TICRR (Treslin) in Homo sapiens

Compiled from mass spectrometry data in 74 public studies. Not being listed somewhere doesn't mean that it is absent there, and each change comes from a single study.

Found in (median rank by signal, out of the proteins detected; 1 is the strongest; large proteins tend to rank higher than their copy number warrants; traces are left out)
* lymph	rank 83 of 250 (1 study)
* D283 Med cells	rank 2300 of 9600 (1 study)
* KBM-7 cells	rank 2800 of 7500 (1 study)
* fibroblasts (Homo sapiens with Human betaherpesvirus 5)	rank 3300 of 6900 (1 study)
* fibroblasts	rank 3400 of 6800 (1 study)
* 1321N1 cells	rank 4300 of 11000 (1 study)
* HaCaT cells	rank 3600 of 6600 (1 study)
* SW620 cells	rank 3800 of 6800 (1 study)
* Flp-In T-REx 293 cells	rank 4200 of 8300 (1 study)
* HCT116 cells	rank 4500 of 8800 (2 studies, 3600 to 5400)
* HaCaT cells (Homo sapiens with Human alphaherpesvirus 1)	rank 4000 of 6600 (1 study)
* MCF7 cells	rank 3800 of 5600 (4 studies, 1300 to 5700)
* HMC3 cells	rank 5100 of 8200 (1 study)
* HEK293 cells	rank 5400 of 9000 (5 studies, 4700 to 6400)
* KM12SM cells	rank 4600 of 6700 (1 study)
* NCI-H1975 cells	rank 5100 of 7900 (1 study)
* MFM223 and MDA-MB-231 cells	rank 4800 of 6900 (1 study)
* induced pluripotent stem cells	rank 5700 of 9600 (2 studies, 4900 to 6500)
* HAP1 cells	rank 4900 of 7100 (1 study)
* A431 cells	rank 5300 of 7900 (1 study)
* SK-MEL-147 cells	rank 5400 of 8000 (1 study)
* LS180 cells	rank 6500 of 11000 (1 study)
* MAST109 cells	rank 5900 of 8700 (1 study)
* LPS141 cells	rank 5700 of 8200 (1 study)
* HEK293 Flp-In cells	rank 5800 of 8400 (1 study)
* MDA-MB-468 cells	rank 6800 of 11000 (1 study)
* Huh7 cells	rank 6300 of 9200 (2 studies, 5300 to 7300)
* iPSC-derived cardiomyocytes	rank 7700 of 11000 (1 study)

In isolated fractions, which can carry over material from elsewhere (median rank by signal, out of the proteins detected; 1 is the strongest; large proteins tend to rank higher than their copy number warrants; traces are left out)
* MDA-MB-231 cells, mitochondria	rank 230 of 2100 (1 study)
* T47D cells, mitochondria	rank 340 of 2100 (1 study)
* MCF-12F cells, mitochondria	rank 590 of 2100 (1 study)
* Huh7 cells, nucleus	rank 1100 of 4200 (1 study)

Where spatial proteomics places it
* high-density nucleosol, including ribosome	HCC827 cells, MCF7 cells, NCI-H322 cells
* nucleus	NCI-H2009 cells

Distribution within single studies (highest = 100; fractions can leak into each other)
* HCC1599 cells 100, HCC1937 cells 52, MDA-MB-453 cells 43, HCC2157 cells 36, down to SUM185PE cells 23
* 697 cells 100, REH cells 94, MOLT-14 cells 93, MOLT-17 cells 91, down to TALL-104 cells 30
* fractions of neural stem cells: nucleus 100, whole 35, cytosol 18
* MDA-MB-231 cells mitochondria 100, T47D cells mitochondria 53, MCF-12F cells mitochondria 27

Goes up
* primary B cells isolated from human peripheral blood and cultured | EBV infection (4 days) vs uninfected | 14x (n=3)
* primary B cells isolated from human peripheral blood and cultured | EBV infection (7 days) vs uninfected | 9.7x (n=3)
* primary B cells isolated from human peripheral blood and cultured | EBV infection (14 days) vs uninfected | 7.7x (n=3)
* human HEK293T cells | MLN4924 (2 µM, 24 h) vs DMSO | 1.8x (n=3)
* human HEK293T cells | chronic heat stress 39 °C for 1 day vs 37 °C, wild type | 1.8x (n=3)
* human HEK293T cells | MG132 vs DMSO in complete medium | 1.6x (n=4)
* human HEK293T cells | MLN4924 vs DMSO in complete medium | 2x (n=4)
* human HEK293T cells | MG132 vs DMSO in cysteine-free medium | 1.6x (n=4)
* human HEK293T cells | MLN4924 vs DMSO in cysteine-free medium | 2.1x (n=4)
* human HT-1080 cells | NCGC-6782 (1 µM, 24 h) vs DMSO | 1.8x (n=4)
* human induced pluripotent stem cells 201B7 vs human dermal fibroblasts HDF1388 in culture | iPSC 201B7 vs parental dermal fibroblasts | quantified only in iPSC (n=3)
* human NCI-H929 multiple myeloma cells | KANSL2 overexpression vs empty-vector control | 1.5x (n=4)

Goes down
* human Calu-3 cells | SARS-CoV-2 infection (24 h) vs mock | 1.6x (n=3)
* embryoid bodies differentiated from human HS980 embryonic stem cells vs human HS980 embryonic stem cells | embryoid body differentiation vs undifferentiated stem cells | 1.7x (n=3)
* human HEK293 wild-type cells | hypoxia (1% O2, 1 week) vs normoxia (21% O2) | 1.9x (n=3)
* human HEK293T cells | chronic heat stress 39 °C for 1 day vs 37 °C, Hsp90β knockout | 2.5x (n=3)
* human HepG2 hepatoma cells | acetaminophen vs DMSO vehicle | 1.7x (n=3)
* human HMC3 microglial cells | narciclasine (24 h) vs DMSO | 1.8x (n=3)
* H9 human embryonic stem cells differentiating into induced neurons by NGN2 induction | day 4 vs day 0 of neuronal differentiation | 2.5x (n=2)
* H9 human embryonic stem cells differentiating into induced neurons by NGN2 induction | day 6 vs day 0 of neuronal differentiation | 2x (n=2)
* H9 human embryonic stem cells differentiating into induced neurons by NGN2 induction | day 8 vs day 0 of neuronal differentiation | 2.6x (n=2)
* H9 human embryonic stem cells differentiating into induced neurons by NGN2 induction | day 10 vs day 0 of neuronal differentiation | 3.1x (n=2)
* H9 human embryonic stem cells differentiating into induced neurons by NGN2 induction | day 12 vs day 0 of neuronal differentiation | 3.1x (n=2)
* human iPSC-derived cells carrying doxycycline-inducible NGN2, cultured feeder-free | day 7 of neuronal induction vs undifferentiated iPSCs | quantified only in iPSC (n=3)
* human iPSC-derived cells carrying doxycycline-inducible NGN2, cultured feeder-free | day 14 of neuronal induction vs undifferentiated iPSCs | quantified only in iPSC (n=3)
* human NCI-H1944 lung adenocarcinoma cells | IFN-γ (48 h) vs no IFN-γ, both with PTP4A1 siRNA | 1.4x (n=3)
* human OMM2.5 uveal melanoma cells expressing Cas9 with a doxycycline-inducible CDS2 sgRNA | doxycycline-induced CDS2 knockout vs DMSO vehicle | 2x (n=3)
* human OVCAR3 ovarian cancer cells | wheldone (1 µM, 24 h) vs DMSO | 1.8x (n=3)
* human PaTu-8902 pancreatic cancer cells | 5 uM brequinar (7 days) vs DMSO | 1.7x (n=3)
* human PC3 cells | compound T (48 h) vs DMSO | 3.1x (n=3)
* human SW1222 colorectal cancer cells | hypoxia vs normoxia, both at pH 6.4 | 2.2x (n=3)
* human SW1222 colorectal cancer cells | acidic pH 6.4 vs pH 7.4, both in hypoxia | 1.9x (n=3)
* human SW620 colorectal adenocarcinoma cells vs human SW480 colorectal adenocarcinoma cells | SW620 vs SW480 cells | 1.5x (n=3)
* human naive pluripotent stem cells differentiated in 2D culture toward trophectoderm | 2% DMSO vs N2B27 medium without DMSO | 1.5x
* human UM-Chor1 chordoma cells expressing Cas9 | TBXT-inhibiting DARPin D4 vs control DARPin E3_5, both with IGFBP3 knockout | 1.7x (n=3)

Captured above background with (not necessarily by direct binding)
* anti-HA pull-downs from human cultured cells arrested in mitosis with nocodazole and treated with BI-2536 | PLK1-3HA pull-down vs control pull-down | quantified only in PLK1-3HA (n=6)
* streptavidin-bead pull-downs from human HEK293T cell lysate | nucleosome pull-down vs empty beads | quantified only in nucleosome (n=3)
* anti-FLAG pull-downs from human HEK293T cells | Flag-YTHDC1 pull-down vs empty vector pull-down | 3.7x (n=3)
* anti-TOPBP1 or control IgG pull-downs from human HEK293TN cells | anti-TOPBP1 pull-down vs control IgG pull-down | quantified only in TOPBP1 IP (n=9)
* human NCI-H69 small cell lung cancer cells | EZH2 ProtA-TurboID vs IgG control, after DMSO | 4.1x (n=3)

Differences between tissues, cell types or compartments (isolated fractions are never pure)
* Homo sapiens HEK293F cells | nuclear fraction vs cytoplasmic fraction | quantified only in nucleus input (n=4)
* human neural stem cells | nucleus vs whole cell input | 2.4x higher (n=4)
* human neural stem cells | nucleus vs cytosol | 4.5x higher (n=4)

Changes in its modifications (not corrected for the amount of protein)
* S1001 phosphorylation (Q7Z2Z1): human pancreatic ductal adenocarcinoma cells | copanlisib plus subasumstat (24 h) vs vehicle control (24 h) | 1.5x lower (n=3)
* S1001 phosphorylation (Q7Z2Z1): human SW-480 colorectal adenocarcinoma cells | LB-100 (4 µM, 12 h) vs untreated | 2.4x lower (n=4)
* S1026 phosphorylation (Q7Z2Z1): human DLD-1 cells | 10% serum (10 min) vs untreated | 3.7x higher (n=4)
* S1026 phosphorylation (Q7Z2Z1): human NCI-H358 lung cancer cells | MRTX1257 (24 h) vs DMSO | 1.6x lower (n=4)
* S1045 phosphorylation (Q7Z2Z1): human D425 medulloblastoma cells | Prostetin (250 nM, 1 h) vs DMSO, both stimulated with bFGF | 3.7x lower (n=3)
* S1045 phosphorylation (Q7Z2Z1): human NCI-H358 lung cancer cells | MRTX1257 (24 h) vs DMSO | 1.8x lower (n=4)
* S1045 phosphorylation (Q7Z2Z1): human HaCaT cells | 10% serum (10 min) vs untreated | 3.2x higher (n=4)
* S1045 phosphorylation (Q7Z2Z1): human PANC-1 pancreatic carcinoma cells | vvDD-IL2 vaccinia virus infection vs mock | 1.4x lower (n=4)
* S1045 phosphorylation (Q7Z2Z1): human RPE-1 retinal pigment epithelial cells | DYRK1A(WT)-SFB overexpression vs parental | 3x lower (n=4)
* S1045 phosphorylation (Q7Z2Z1): human RPE-1 retinal pigment epithelial cells | kinase-dead DYRK1A(K188R)-SFB vs wild-type DYRK1A-SFB overexpression | 2.7x higher (n=4)
* S1057 phosphorylation (Q7Z2Z1): human DLD-1 cells | 10% serum (10 min) vs untreated | 2x lower (n=4)
* S1057 phosphorylation (Q7Z2Z1): human OVCAR5 ovarian cancer cells | cisplatin for 24 h vs untreated, V5-CT45 cells | 2.2x lower (n=4)
* S1057 phosphorylation (Q7Z2Z1): human RPE-1 retinal pigment epithelial cells | DYRK1A(WT)-SFB overexpression vs parental | 2.2x lower (n=4)
* S1057 phosphorylation (Q7Z2Z1): human RPE-1 retinal pigment epithelial cells | kinase-dead DYRK1A(K188R)-SFB vs wild-type DYRK1A-SFB overexpression | 2.6x higher (n=4)
* S1078 phosphorylation (Q7Z2Z1): human BT-474 cells | 10% serum (10 min) vs untreated | 1.5x lower (n=4)
* S1078 phosphorylation (Q7Z2Z1): human PANC-1 pancreatic carcinoma cells | vvDD-IL2 vaccinia virus infection vs mock | 2.5x lower (n=4)
* S1078 phosphorylation (Q7Z2Z1): human RPE-1 retinal pigment epithelial cells | DYRK1A(WT)-SFB overexpression vs parental | 2.7x lower (n=4)
* S1078 phosphorylation (Q7Z2Z1): human RPE-1 retinal pigment epithelial cells | kinase-dead DYRK1A(K188R)-SFB vs wild-type DYRK1A-SFB overexpression | 2.5x higher (n=4)
* S1078 phosphorylation (Q7Z2Z1): human pluripotent stem cells differentiating into cerebral organoids | 8 days vs 0 min of differentiation | 1.5x lower (n=4)
* S1125 phosphorylation (Q7Z2Z1): human cardiac myocytes (HCM) in culture | 10% serum (10 min) vs untreated | 29x higher (n=4)
* S1125 phosphorylation (Q7Z2Z1): human DLD-1 cells | 10% serum (10 min) vs untreated | 26x higher (n=4)
* S1141 and/or T1146 phosphorylation (Q7Z2Z1): human SW-480 colorectal adenocarcinoma cells | LB-100 (4 µM, 12 h) vs untreated | 2.3x lower (n=4)
* S1167 phosphorylation (Q7Z2Z1): human OVCAR5 ovarian cancer cells | cisplatin for 24 h vs untreated, V5-CT45 cells | 2.1x higher (n=4)
* S120 phosphorylation (Q7Z2Z1): human HaCaT cells | 10% serum (10 min) vs untreated | 27x lower (n=4)
* S1314 phosphorylation (Q7Z2Z1): human BL-2 Burkitt lymphoma cells | 30 min anti-IgM stimulation vs unstimulated, both with DMSO solvent | 1.5x lower (n=2)
* S1314 phosphorylation (Q7Z2Z1): human pancreatic ductal adenocarcinoma cells | copanlisib (24 h) vs vehicle control (24 h) | 2.2x lower (n=3)
* S1314 phosphorylation (Q7Z2Z1): human pancreatic ductal adenocarcinoma cells | copanlisib plus subasumstat (24 h) vs vehicle control (24 h) | 1.9x lower (n=3)
* S1334 phosphorylation (Q7Z2Z1): human DLD-1 cells | 10% serum (10 min) vs untreated | 1.7x lower (n=4)
* S1334 phosphorylation (Q7Z2Z1): human HCT116 cells | Salmonella infection for 2 h vs 30 min | 1.6x lower (n=3)
* S1413 phosphorylation (Q7Z2Z1): human SW-480 colorectal adenocarcinoma cells | LB-100 (4 µM, 12 h) vs untreated | 2x lower (n=4)
* S1430 phosphorylation (Q7Z2Z1): human DLD-1 cells | 10% serum (10 min) vs untreated | 4.4x higher (n=4)
* S1430 and/or S1433 phosphorylation (Q7Z2Z1): human OVCAR5 ovarian cancer cells | cisplatin for 24 h vs untreated, V5 control cells | 2.1x higher (n=4)
* S1430 and/or S1433 phosphorylation (Q7Z2Z1): human OVCAR5 ovarian cancer cells | cisplatin for 24 h vs untreated, V5-CT45 cells | 2.4x higher (n=4)
* S1430 and/or S1433 phosphorylation (Q7Z2Z1): human retinal pigment epithelial cells | okadaic acid vs untreated | 1.3x lower (n=3)
* S1600 phosphorylation (Q7Z2Z1): human BT-474 cells | 10% serum (10 min) vs untreated | 12x higher (n=4)
* S1750 phosphorylation (Q7Z2Z1): human OVCAR5 ovarian cancer cells | cisplatin for 24 h vs untreated, V5 control cells | 2x lower (n=4)
* S1750 phosphorylation (Q7Z2Z1): human OVCAR5 ovarian cancer cells | cisplatin for 24 h vs untreated, V5-CT45 cells | 2.1x lower (n=4)
* S1850 phosphorylation (Q7Z2Z1): human DLD-1 cells | 10% serum (10 min) vs untreated | 2.1x lower (n=4)
* S1850 phosphorylation (Q7Z2Z1): human HaCaT cells | 10% serum (10 min) vs untreated | 6.8x lower (n=4)
* S292 phosphorylation (Q7Z2Z1): human RPE1 epithelial cells | DYRK1B-SFB overexpression (doxycycline, 36 h) vs DYRK1B control line | 1.9x higher (n=2)
* S292 phosphorylation (Q7Z2Z1): human RPE-1 retinal pigment epithelial cells | DYRK1A(WT)-SFB overexpression vs parental | 2.3x lower (n=4)
* S292 phosphorylation (Q7Z2Z1): human RPE-1 retinal pigment epithelial cells | kinase-dead DYRK1A(K188R)-SFB vs wild-type DYRK1A-SFB overexpression | 2x higher (n=4)
* S441 phosphorylation (Q7Z2Z1): human RPE-1 retinal pigment epithelial cells | DYRK1A(WT)-SFB overexpression vs parental | 3x lower (n=4)
* S441 phosphorylation (Q7Z2Z1): human RPE-1 retinal pigment epithelial cells | kinase-dead DYRK1A(K188R)-SFB vs wild-type DYRK1A-SFB overexpression | 3.7x higher (n=4)
* S599 phosphorylation (Q7Z2Z1): human 5637 bladder cancer cells | hypoxia and glucose deprivation vs normoxia and glucose-replete | 2x lower (n=3)
* S599 phosphorylation (Q7Z2Z1): human BL-2 Burkitt lymphoma cells | 30 min anti-IgM stimulation vs unstimulated, both with DMSO solvent | 1.6x lower (n=2)
* S599 phosphorylation (Q7Z2Z1): human NCI-H358 lung cancer cells | MRTX1257 (24 h) vs DMSO | 1.4x lower (n=4)
* S599 phosphorylation (Q7Z2Z1): human OVCAR5 ovarian cancer cells | cisplatin for 24 h vs untreated, V5-CT45 cells | 1.7x lower (n=4)
* S599 phosphorylation (Q7Z2Z1): human RPE1 epithelial cells | DYRK1B-SFB overexpression (doxycycline, 36 h) vs DYRK1B control line | 6.6x lower (n=2)
* S599 phosphorylation (Q7Z2Z1): human SW-480 colorectal adenocarcinoma cells | LB-100 (4 µM, 12 h) vs untreated | 1.7x lower (n=4)
* S810 and/or S813 phosphorylation (Q7Z2Z1): human OVCAR5 ovarian cancer cells | cisplatin for 24 h vs untreated, V5-CT45 cells | quantified only in CT45 cisplatin 24h (n=4)
* S820 phosphorylation (Q7Z2Z1): human cardiac myocytes (HCM) in culture | 10% serum (10 min) vs untreated | 3x lower (n=4)
* S820 phosphorylation (Q7Z2Z1): human ML-1 cells | 10% serum (10 min) vs untreated | 2.1x lower (n=4)
* S836 phosphorylation (Q7Z2Z1): human DLD-1 cells | 10% serum (10 min) vs untreated | 5.6x lower (n=4)
* S838 phosphorylation (Q7Z2Z1): human DLD-1 cells | 10% serum (10 min) vs untreated | 3.7x lower (n=4)
* S838 phosphorylation (Q7Z2Z1): human HaCaT cells | 10% serum (10 min) vs untreated | 2.2x lower (n=4)
* S838 phosphorylation (Q7Z2Z1): human RPE-1 retinal pigment epithelial cells | DYRK1A(WT)-SFB overexpression vs parental | 2.5x lower (n=4)
* S838 phosphorylation (Q7Z2Z1): human RPE-1 retinal pigment epithelial cells | kinase-dead DYRK1A(K188R)-SFB vs wild-type DYRK1A-SFB overexpression | 2.3x higher (n=4)
* S838 phosphorylation (Q7Z2Z1): human U251 glioblastoma cells | 10 µM ALGERNON (72 h) vs untreated | 1.8x higher (n=4)
* S838 and/or S841 phosphorylation (Q7Z2Z1): human iPSC-derived alveolar epithelial type 2 cells carrying doxycycline-inducible KRAS G12D | doxycycline-induced KRAS G12D vs vehicle | 1.6x lower (n=4)
* S841 phosphorylation (Q7Z2Z1): human OVCAR5 ovarian cancer cells | cisplatin for 24 h vs untreated, V5-CT45 cells | 1.8x higher (n=4)
* S865 phosphorylation (Q7Z2Z1): human HaCaT cells | 10% serum (10 min) vs untreated | 2.8x higher (n=4)
* S865 phosphorylation (Q7Z2Z1): human ML-1 cells | 10% serum (10 min) vs untreated | 1.5x higher (n=4)
* S923 phosphorylation (Q7Z2Z1): human NCI-H358 lung cancer cells | MRTX1257 (24 h) vs DMSO | 2.1x lower (n=4)
* S923 phosphorylation (Q7Z2Z1): human MIA PaCa-2 pancreatic cancer cells | MRTX1257 (24 h) vs DMSO | 2.2x lower (n=4)
* S923 phosphorylation (Q7Z2Z1): human PANC-1 pancreatic carcinoma cells | vvDD-IL2 vaccinia virus infection vs mock | 1.6x lower (n=4)
* S923 phosphorylation (Q7Z2Z1): human pancreatic ductal adenocarcinoma cells | copanlisib (24 h) vs vehicle control (24 h) | 1.8x lower (n=3)
* S923 phosphorylation (Q7Z2Z1): human pancreatic ductal adenocarcinoma cells | copanlisib plus subasumstat (24 h) vs vehicle control (24 h) | 1.8x lower (n=3)
* S923 phosphorylation (Q7Z2Z1): human RPE1 epithelial cells | DYRK1B-SFB overexpression (doxycycline, 36 h) vs DYRK1B control line | 2.2x higher (n=2)
* S923 phosphorylation (Q7Z2Z1): human pluripotent stem cells differentiating into cerebral organoids | 8 days vs 0 min of differentiation | 1.6x lower (n=4)
* S923 phosphorylation (Q7Z2Z1): human SW-480 colorectal adenocarcinoma cells | LB-100 (4 µM, 12 h) vs untreated | 1.7x lower (n=4)
* S923 phosphorylation (Q7Z2Z1): human SW837 colorectal cancer cells | MRTX1257 (24 h) vs DMSO | 1.7x lower (n=4)
* S923 phosphorylation (Q7Z2Z1): human SW837 colorectal cancer cells | MRTX1257 (72 h) vs DMSO | 1.5x lower (n=4)
* S923 phosphorylation (Q7Z2Z1): human U251 glioblastoma cells | 10 µM ALGERNON (72 h) vs untreated | 3.2x higher (n=4)
* S923 phosphorylation (Q7Z2Z1): human U251 glioblastoma cells carrying doxycycline-inducible shRNA | DYRK1A shRNA vs scramble control, both with doxycycline for 48 h | 2x higher (n=4)
* S938 phosphorylation (Q7Z2Z1): human NCI-H358 lung cancer cells | MRTX1257 (24 h) vs DMSO | 1.7x lower (n=4)
* S938 phosphorylation (Q7Z2Z1): human HaCaT cells | 10% serum (10 min) vs untreated | 68x higher (n=4)
* S938 phosphorylation (Q7Z2Z1): human pluripotent stem cells differentiating into cerebral organoids | 8 days vs 0 min of differentiation | 1.6x lower (n=4)
* T1105 phosphorylation (Q7Z2Z1): human PANC-1 pancreatic carcinoma cells | vvDD-IL2 vaccinia virus infection vs mock | 1.6x lower (n=4)
* T1105 phosphorylation (Q7Z2Z1): human pluripotent stem cells differentiating into cerebral organoids | 4 days vs 0 min of differentiation | 1.3x lower (n=4)
* T1105 phosphorylation (Q7Z2Z1): human pluripotent stem cells differentiating into cerebral organoids | 8 days vs 0 min of differentiation | 1.4x lower (n=4)
* T1134 phosphorylation (Q7Z2Z1): human BL-2 Burkitt lymphoma cells | 30 min anti-IgM stimulation vs unstimulated, both with DMSO solvent | 1.5x lower (n=2)
* T1250 phosphorylation (Q7Z2Z1): human pancreatic ductal adenocarcinoma cells | copanlisib (24 h) vs vehicle control (24 h) | 2.2x lower (n=3)
* T1250 phosphorylation (Q7Z2Z1): human pancreatic ductal adenocarcinoma cells | copanlisib plus subasumstat (24 h) vs vehicle control (24 h) | 2x lower (n=3)
* T1260 phosphorylation (Q7Z2Z1): human A549 cells | HBSS starvation (1 h) vs fed DMEM | 2.2x lower (n=6)
* T1307 phosphorylation (Q7Z2Z1): human pancreatic ductal adenocarcinoma cells | copanlisib plus subasumstat (24 h) vs vehicle control (24 h) | 1.8x lower (n=3)
* T1307 phosphorylation (Q7Z2Z1): human U251 glioblastoma cells | 10 µM ALGERNON (72 h) vs untreated | 2x higher (n=4)
* T1633 phosphorylation (Q7Z2Z1): human BL-2 Burkitt lymphoma cells | 30 min anti-IgM stimulation vs unstimulated, both with DMSO solvent | 1.5x lower (n=2)
* T1633 phosphorylation (Q7Z2Z1): human NCI-H358 lung cancer cells | MRTX1257 (24 h) vs DMSO | 1.5x lower (n=4)
* T1633 phosphorylation (Q7Z2Z1): human MIA PaCa-2 pancreatic cancer cells | MRTX1257 (24 h) vs DMSO | 1.8x lower (n=4)
* T1633 phosphorylation (Q7Z2Z1): human RPE-1 retinal pigment epithelial cells | DYRK1A(WT)-SFB overexpression vs parental | 2.8x lower (n=4)
* T1633 phosphorylation (Q7Z2Z1): human RPE-1 retinal pigment epithelial cells | kinase-dead DYRK1A(K188R)-SFB vs wild-type DYRK1A-SFB overexpression | 3.2x higher (n=4)
* T1633 phosphorylation (Q7Z2Z1): human pluripotent stem cells differentiating into cerebral organoids | 4 days vs 0 min of differentiation | 1.4x lower (n=4)
* T1633 phosphorylation (Q7Z2Z1): human pluripotent stem cells differentiating into cerebral organoids | 8 days vs 0 min of differentiation | 1.7x lower (n=4)
* T1677 phosphorylation (Q7Z2Z1): human pluripotent stem cells differentiating into cerebral organoids | 8 days vs 0 min of differentiation | 1.5x lower (n=4)
* T969 phosphorylation (Q7Z2Z1): human PANC-1 pancreatic carcinoma cells | vvDD-IL2 vaccinia virus infection vs mock | 2.6x lower (n=4)